**Polar metabolites in plasma of standard-diet mice with human gut microbiota in an AOM/DSS colorectal cancer model**

Antibiotic-treated mice were colonized with pooled stool from five healthy human donors. They were then given azoxymethane (AOM) and repeated cycles of dextran sulfate sodium (DSS), a chemical model of inflammation-driven colorectal cancer, and stayed on standard chow after the last DSS cycle. At the endpoint, blood was drawn from the portal vein under ketamine/medetomidine anaesthesia. Phospholipids were removed from the plasma before polar metabolites were profiled by HILIC LC-MS.

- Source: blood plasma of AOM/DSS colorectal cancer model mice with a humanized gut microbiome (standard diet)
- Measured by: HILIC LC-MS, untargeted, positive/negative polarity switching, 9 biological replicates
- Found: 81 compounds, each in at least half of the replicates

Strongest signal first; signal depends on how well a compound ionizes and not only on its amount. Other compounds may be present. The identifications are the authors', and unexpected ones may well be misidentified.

| Rank | Name |
| --- | --- |
| 1 | Valine |
| 2 | Creatine |
| 3 | Choline |
| 4 | Carnitine |
| 5 | Lactic acid |
| 6 | Glutamine |
| 7 | Putrescine |
| 8 | Alanine |
| 9 | Leucine or Isoleucine |
| 10 | Creatinine |
| 11 | CAR 2:0 |
| 12 | Histidine |
| 13 | Proline |
| 14 | Isocitric acid |
| 15 | Citric acid |
| 16 | Malic acid |
| 17 | Phenylalanine |
| 18 | Betaine |
| 19 | Taurine |
| 20 | Fructose |
| 21 | Galactose or Mannose or Glucose |
| 22 | GABA |
| 23 | Citrulline |
| 24 | Threonine |
| 25 | Tyrosine |
| 26 | Ornithine |
| 27 | Succinic acid |
| 28 | Lysine |
| 29 | Arginine |
| 30 | Tryptophan |
| 31 | Indole-3-acrylic acid |
| 32 | Methylmalonic acid |
| 33 | Indole-3-glyoxylic acid |
| 34 | Glutamic acid |
| 35 | Aspartic acid |
| 36 | Nicotinamide |
| 37 | Thymine |
| 38 | Kynurenic acid |
| 39 | Serine |
| 40 | Hydroxyproline |
| 41 | Fumaric acid |
| 42 | Glycine |
| 43 | Asparagine |
| 44 | 2-Hydroxyglutaric acid |
| 45 | Indole-3-propionic acid |
| 46 | Aconitic acid |
| 47 | N-Acetylaspartic acid |
| 48 | Indole-3-acetaldehyde |
| 49 | 2-Oxoglutaric acid |
| 50 | Nicotinamide riboside |
| 51 | Indole-3-carboxaldehyde |
| 52 | 3-Hydroxyanthranilic acid |
| 53 | Cytosine |
| 54 | Isobutyrylglycine |
| 55 | Uridine |
| 56 | 3-(4-Hydroxyphenyl)propionic acid |
| 57 | 3-Methylindole |
| 58 | Uracil |
| 59 | Sarcosine |
| 60 | 3-Aminobutanoic acid |
| 61 | Serotonin |
| 62 | Dopamine |
| 63 | Pantothenic acid |
| 64 | Indole |
| 65 | Kynurenine |
| 66 | Cystine |
| 67 | Indole-3-lactic acid |
| 68 | Adenine |
| 69 | 3-Methoxytyramine |
| 70 | Glucose 6-phosphate or Glucose 1-phosphate or Mannose 1-phosphate |
| 71 | Fructose 6-phosphate |
| 72 | 5-Hydroxyindoleacetic acid |
| 73 | Nicotinic acid |
| 74 | Glutathione disulfide |
| 75 | S-Adenosylhomocysteine |
| 76 | CAR 14:0 |
| 77 | Quinolinic acid |
| 78 | Dihydronicotinamide riboside |
| 79 | Indole-3-carboxylic acid |
| 80 | Quinaldic acid |
| 81 | Anthranilic acid |

The top of the list is dominated by amino acids such as valine, glutamine and alanine, together with creatine, choline, carnitine and lactate. Because portal blood drains the gut, it also carries microbially derived tryptophan products such as indole-3-propionic acid and indole.